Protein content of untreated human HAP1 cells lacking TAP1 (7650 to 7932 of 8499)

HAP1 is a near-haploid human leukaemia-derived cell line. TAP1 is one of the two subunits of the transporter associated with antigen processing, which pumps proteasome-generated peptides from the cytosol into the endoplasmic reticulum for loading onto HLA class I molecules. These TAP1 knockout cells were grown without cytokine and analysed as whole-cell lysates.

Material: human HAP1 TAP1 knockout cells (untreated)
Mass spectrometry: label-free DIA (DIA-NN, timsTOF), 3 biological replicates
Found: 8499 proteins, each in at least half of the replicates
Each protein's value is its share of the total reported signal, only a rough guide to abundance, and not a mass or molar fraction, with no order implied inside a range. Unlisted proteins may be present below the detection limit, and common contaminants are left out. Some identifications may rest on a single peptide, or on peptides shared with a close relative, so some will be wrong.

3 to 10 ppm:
gene name	name
ABCD4	Lysosomal cobalamin transporter ABCD4
ABLIM1	Actin-binding LIM protein 1
ACSL6	Long-chain-fatty-acid--CoA ligase 6
ACVR1B	Activin receptor type-1B
ADAM22	Disintegrin and metalloproteinase domain-containing protein 22
ADGRA3	Adhesion G protein-coupled receptor A3
ADIPOR1	Adiponectin receptor protein 1
AHCYL2	Adenosylhomocysteinase 3
AK7	Adenylate kinase 7
AKAP7	A-kinase anchor protein 7 isoform gamma
ALKBH6	Probable RNA/DNA demethylase ALKBH6
ALX4	Homeobox protein aristaless-like 4
AMN1	Protein AMN1 homolog
AOC1	Diamine oxidase [copper-containing]
AP1S3	AP-1 complex subunit sigma-3
AP5S1	AP-5 complex subunit sigma-1
ARF3	ADP-ribosylation factor 3
ARHGAP31	Rho GTPase-activating protein 31
ARHGAP44	Rho GTPase-activating protein 44
ARL15	ADP-ribosylation factor-like protein 15
ARL4C	ADP-ribosylation factor-like protein 4C
ARR3	Arrestin-C
ASB8	Ankyrin repeat and SOCS box protein 8
ASF1A	Histone chaperone ASF1A
ASNSD1	Asparagine synthetase domain-containing protein 1
ATF2	Cyclic AMP-dependent transcription factor ATF-2
ATG4A	Cysteine protease ATG4A
B4GALT3	Beta-1,4-galactosyltransferase 3
BACH1	Transcription regulator protein BACH1
BCDIN3D	RNA 5'-monophosphate methyltransferase
BRSK1	Serine/threonine-protein kinase BRSK1
C18orf32	UPF0729 protein C18orf32
C3	Complement C3
CABLES2	CDK5 and ABL1 enzyme substrate 2
CCDC85B	Coiled-coil domain-containing protein 85B
CCDC91	Coiled-coil domain-containing protein 91
CCDC92	Coiled-coil domain-containing protein 92
CCNYL1	Cyclin-Y-like protein 1
CDC42BPG	Serine/threonine-protein kinase MRCK gamma
CDH10	Cadherin-10
CDK18	Cyclin-dependent kinase 18
CDKN1C	Cyclin-dependent kinase inhibitor 1C
CEP128	Centrosomal protein of 128 kDa
CEP72	Centrosomal protein of 72 kDa
CEP83	Centrosomal protein of 83 kDa
CEP95	Centrosomal protein of 95 kDa
CIBAR1	CBY1-interacting BAR domain-containing protein 1
CITED1	Cbp/p300-interacting transactivator 1
CLCN6	H(+)/Cl(-) exchange transporter 6
CMTM6	CKLF-like MARVEL transmembrane domain-containing protein 6
CNTLN	Centlein
CNTROB	Centrobin
COP1	E3 ubiquitin-protein ligase COP1
COQ2	4-hydroxybenzoate polyprenyltransferase, mitochondrial
COX6A1	Cytochrome c oxidase subunit 6A1, mitochondrial
CRELD1	Protein disulfide isomerase CRELD1
CSPG4	Chondroitin sulfate proteoglycan 4
CTDSPL	CTD small phosphatase-like protein
CYB561D2	Transmembrane reductase CYB561D2
CYBA	Cytochrome b-245 light chain
CYP4V2	Cytochrome P450 4V2
CYRIA	CYFIP-related Rac1 interactor A
DAPK1	Death-associated protein kinase 1
DCUN1D4	DCN1-like protein 4
DEF8	Differentially expressed in FDCP 8 homolog
DEPDC7	DEP domain-containing protein 7
DESI2	Deubiquitinase DESI2
DIXDC1	Dixin
DLX5	Homeobox protein DLX-5
DMWD	Dystrophia myotonica WD repeat-containing protein
DNAJA4	DnaJ homolog subfamily A member 4
DNAJB5	DnaJ homolog subfamily B member 5
DNAJC25	DnaJ homolog subfamily C member 25
DNLZ	DNL-type zinc finger protein
DOC2A	Double C2-like domain-containing protein alpha
DPF1	Zinc finger protein neuro-d4
DPH3	Diphthamide biosynthesis protein 3
DUSP7	Dual specificity protein phosphatase 7
DXO	Decapping and exoribonuclease protein
EFNA3	Ephrin-A3
EIF5A2	Eukaryotic translation initiation factor 5A-2
ELK1	ETS domain-containing protein Elk-1
ERICH1	Glutamate-rich protein 1
ERO1B	ERO1-like protein beta
ETV3	ETS translocation variant 3
FAM171A2	Protein FAM171A2
FAM193B	Protein FAM193B
FAM210A	Protein FAM210A
FAM53C	Protein FAM53C
FAM89A	Protein FAM89A
FAS	Tumor necrosis factor receptor superfamily member 6
FBN1	Fibrillin-1
FBXO33	F-box only protein 33
FKBP1B	Peptidyl-prolyl cis-trans isomerase FKBP1B
FOXO1	Forkhead box protein O1
FRMD6	FERM domain-containing protein 6
GALNT4	Polypeptide N-acetylgalactosaminyltransferase 4
GANC	Neutral alpha-glucosidase C
GEMIN7	Gem-associated protein 7
GNB5	Guanine nucleotide-binding protein subunit beta-5
GNG7	Guanine nucleotide-binding protein G(I)/G(S)/G(O) subunit gamma-7
GON7	EKC/KEOPS complex subunit GON7
GREB1L	GREB1-like protein
GSTM4	Glutathione S-transferase Mu 4
GTF2H2C	General transcription factor IIH subunit 2-like protein
GZF1	GDNF-inducible zinc finger protein 1
H2BC11	Histone H2B type 1-J
HERPUD2	Homocysteine-responsive endoplasmic reticulum-resident ubiquitin-like domain member 2 protein
HMGN1	Non-histone chromosomal protein HMG-14
HMGXB4	HMG domain-containing protein 4
HOOK2	Protein Hook homolog 2
HOXA11	Homeobox protein Hox-A11
HOXA7	Homeobox protein Hox-A7
HSD11B2	11-beta-hydroxysteroid dehydrogenase type 2
IFIT1	Antiviral innate immune response effector IFIT1
ILRUN	Protein ILRUN
INPP5E	Phosphatidylinositol polyphosphate 5-phosphatase type IV
ITGA9	Integrin alpha-9
ITPKB	Inositol-trisphosphate 3-kinase B
ITPRIP	Inositol 1,4,5-trisphosphate receptor-interacting protein
JMJD1C	Probable JmjC domain-containing histone demethylation protein 2C
JRK	Jerky protein homolog
KDM4D	Lysine-specific demethylase 4D
KIAA1549	UPF0606 protein KIAA1549
KIAA1958	Uncharacterized protein KIAA1958
KLHDC10	Kelch domain-containing protein 10
KLHL17	Kelch-like protein 17
LRP10	Low-density lipoprotein receptor-related protein 10
LRR1	Leucine-rich repeat protein 1
LRRCC1	Leucine-rich repeat and coiled-coil domain-containing protein 1
LTBP4	Latent-transforming growth factor beta-binding protein 4
MAFG	Transcription factor MafG
MAN1C1	Mannosyl-oligosaccharide 1,2-alpha-mannosidase IC
MAN2A2	Alpha-mannosidase 2x
MAP3K21	Mitogen-activated protein kinase kinase kinase 21
MAP3K6	Mitogen-activated protein kinase kinase kinase 6
MARK4	MAP/microtubule affinity-regulating kinase 4
MAST3	Microtubule-associated serine/threonine-protein kinase 3
MIER3	Mesoderm induction early response protein 3
MIGA2	Mitoguardin 2
MINDY2	Ubiquitin carboxyl-terminal hydrolase MINDY-2
MLLT6	Protein AF-17
MNT	Max-binding protein MNT
MPDZ	Multiple PDZ domain protein
MT1X	Metallothionein-1X
MTMR7	Phosphatidylinositol-3-phosphate phosphatase MTMR7
NACC2	Nucleus accumbens-associated protein 2
NAGPA	N-acetylglucosamine-1-phosphodiester alpha-N-acetylglucosaminidase
NBEA	Neurobeachin
NECTIN1	Nectin-1
NFATC4	Nuclear factor of activated T-cells, cytoplasmic 4
NFKBIE	NF-kappa-B inhibitor epsilon
NGFR	Tumor necrosis factor receptor superfamily member 16
NGRN	Neugrin
NHLRC3	NHL repeat-containing protein 3
NKX2-1	Homeobox protein Nkx-2.1
NR2F2	COUP transcription factor 2
NRN1	Neuritin
NSUN3	tRNA (cytosine(34)-C(5))-methyltransferase, mitochondrial
OTUB2	Ubiquitin thioesterase OTUB2
PABIR1	PPP2R1A-PPP2R2A-interacting phosphatase regulator 1
PAK3	Serine/threonine-protein kinase PAK 3
PANK1	Pantothenate kinase 1
PCGF3	Polycomb group RING finger protein 3
PCNX3	Pecanex-like protein 3
PDE5A	cGMP-specific 3',5'-cyclic phosphodiesterase
PIGA	Phosphatidylinositol N-acetylglucosaminyltransferase subunit A
PIGL	N-acetylglucosaminyl-phosphatidylinositol de-N-acetylase
PIGQ	Phosphatidylinositol N-acetylglucosaminyltransferase subunit Q
PKD2	Polycystin-2
PKIG	cAMP-dependent protein kinase inhibitor gamma
PLCB1	1-phosphatidylinositol 4,5-bisphosphate phosphodiesterase beta-1
PLEKHG4B	Pleckstrin homology domain-containing family G member 4B
PLTP	Phospholipid transfer protein
PLXND1	Plexin-D1
POLR3H	DNA-directed RNA polymerase III subunit RPC8
PPM1D	Protein phosphatase 1D
PRADC1	Protease-associated domain-containing protein 1
PRELID3A	PRELI domain containing protein 3A
PRKAB2	5'-AMP-activated protein kinase subunit beta-2
PRKD3	Serine/threonine-protein kinase D3
PTCD2	Pentatricopeptide repeat-containing protein 2, mitochondrial
PTOV1	Prostate tumor-overexpressed gene 1 protein
PTPDC1	Protein tyrosine phosphatase domain-containing protein 1
PYGO2	Pygopus homolog 2
RAB5IF	GEL complex subunit OPTI
RAD51B	DNA repair protein RAD51 homolog 2
RASSF5	Ras association domain-containing protein 5
RBM18	Probable RNA-binding protein 18
RBM47	RNA-binding protein 47
REEP3	Receptor expression-enhancing protein 3
RHBDF2	Inactive rhomboid protein 2
RIMS4	Regulating synaptic membrane exocytosis protein 4
RNF8	E3 ubiquitin-protein ligase RNF8
RPGR	X-linked retinitis pigmentosa GTPase regulator
RTN1	Reticulon-1
RUSC1	AP-4 complex accessory subunit RUSC1
SCMH1	Polycomb protein SCMH1
SDCCAG8	Serologically defined colon cancer antigen 8
SDHAF4	Succinate dehydrogenase assembly factor 4, mitochondrial
SEMA4B	Semaphorin-4B
SEMA4D	Semaphorin-4D
SENP7	Sentrin-specific protease 7
SGCD	Delta-sarcoglycan
SHROOM3	Protein Shroom3
SIVA1	Apoptosis regulatory protein Siva
SIX1	Homeobox protein SIX1
SLC10A7	Sodium/bile acid cotransporter 7
SLC2A6	Solute carrier family 2, facilitated glucose transporter member 6
SLC35E2B	Solute carrier family 35 member E2B
SLC39A3	Zinc transporter ZIP3
SLC9A7	Sodium/hydrogen exchanger 7
SMIM19	Small integral membrane protein 19
SMPD2	Sphingomyelin phosphodiesterase 2
SMUG1	Single-strand selective monofunctional uracil DNA glycosylase
SOBP	Sine oculis-binding protein homolog
SOX21	Transcription factor SOX-21
SPA17	Sperm surface protein Sp17
SPATA33	Spermatogenesis-associated protein 33
SRGAP3	SLIT-ROBO Rho GTPase-activating protein 3
ST3GAL4	CMP-N-acetylneuraminate-beta-galactosamide-alpha-2,3-sialyltransferase 4
STIL	SCL-interrupting locus protein
SUPT3H	Transcription initiation protein SPT3 homolog
SUSD5	Sushi domain-containing protein 5
SYN2	Synapsin-2
TAF10	Transcription initiation factor TFIID subunit 10
TBC1D20	TBC1 domain family member 20
TBC1D30	TBC1 domain family member 30
TBC1D31	TBC1 domain family member 31
TBX1	T-box transcription factor TBX1
TEAD4	Transcriptional enhancer factor TEF-3
TFCP2L1	Transcription factor CP2-like protein 1
THAP10	THAP domain-containing protein 10
THBS1	Thrombospondin-1
THRA	Thyroid hormone receptor alpha
TIMP1	Metalloproteinase inhibitor 1
TM2D3	TM2 domain-containing protein 3
TMEFF1	Tomoregulin-1
TMEM102	Transmembrane protein 102
TMEM106C	Transmembrane protein 106C
TMEM168	Transmembrane protein 168
TMEM186	Transmembrane protein 186
TMEM9	Proton-transporting V-type ATPase complex assembly regulator TMEM9
TNK2	Activated CDC42 kinase 1
TPST1	Protein-tyrosine sulfotransferase 1
TRAF4	TNF receptor-associated factor 4
TRAK2	Trafficking kinesin-binding protein 2
TRIM54	Tripartite motif-containing protein 54
TSPAN9	Tetraspanin-9
TTBK2	Tau-tubulin kinase 2
TTYH2	Protein tweety homolog 2
UBXN2B	UBX domain-containing protein 2B
UPF3A	Regulator of nonsense transcripts 3A
UQCC3	Ubiquinol-cytochrome-c reductase complex assembly factor 3
USP18	Ubl carboxyl-terminal hydrolase 18
USP31	Ubiquitin carboxyl-terminal hydrolase 31
VEZF1	Vascular endothelial zinc finger 1
VTI1A	Vesicle transport through interaction with t-SNAREs homolog 1A
WDR17	WD repeat-containing protein 17
WWC1	Protein KIBRA
WWP1	NEDD4-like E3 ubiquitin-protein ligase WWP1
XKR8	XK-related protein 8
YBEY	Endoribonuclease YbeY
YBX2	Y-box-binding protein 2
YJU2B	Probable splicing factor YJU2B
ZBTB3	Zinc finger and BTB domain-containing protein 3
ZC3H10	Zinc finger CCCH domain-containing protein 10
ZCCHC2	Zinc finger CCHC domain-containing protein 2
ZCCHC7	Zinc finger CCHC domain-containing protein 7
ZDHHC20	Palmitoyltransferase ZDHHC20
ZDHHC21	Palmitoyltransferase ZDHHC21
ZDHHC4	Palmitoyltransferase ZDHHC4
ZFP64	Zinc finger protein 64
ZFP90	Zinc finger protein 90 homolog
ZMYM6	Zinc finger MYM-type protein 6
ZNF100	Zinc finger protein 100
ZNF114	Zinc finger protein 114
ZNF189	Zinc finger protein 189
ZNF263	Zinc finger protein 263
ZNF444	Zinc finger protein 444
ZNF552	Zinc finger protein 552
ZNF597	Zinc finger protein 597
ZSCAN25	Zinc finger and SCAN domain-containing protein 25